# Periaxin (PRX), Macaca mulatta

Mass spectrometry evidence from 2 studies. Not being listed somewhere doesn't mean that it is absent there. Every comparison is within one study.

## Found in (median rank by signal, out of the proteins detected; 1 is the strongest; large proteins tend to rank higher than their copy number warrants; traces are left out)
lung [no. 94 of 6200 (1 study)]
carotid artery [no. 570 of 4500 (1 study)]
facial skin [no. 680 of 3400 (1 study)]
skin of back [no. 870 of 5300 (1 study)]
adrenal gland [no. 2000 of 7100 (1 study)]
kidney [no. 2700 of 5900 (1 study)]
fallopian tube [no. 3400 of 6400 (1 study)]
aortic arch [no. 3100 of 4800 (1 study)]
pancreas [no. 3500 of 5300 (1 study)]

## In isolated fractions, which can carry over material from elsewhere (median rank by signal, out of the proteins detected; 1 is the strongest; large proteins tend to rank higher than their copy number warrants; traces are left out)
lens nucleus, water-insoluble fraction [no. 41 of 270 (1 study)]

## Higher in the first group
lens nucleus of female rhesus macaques; water-insoluble vs water-soluble fraction, young: 29× (n=4)
lens nucleus of female rhesus macaques; water-insoluble vs water-soluble fraction, old: quantified only in old insoluble (n=4)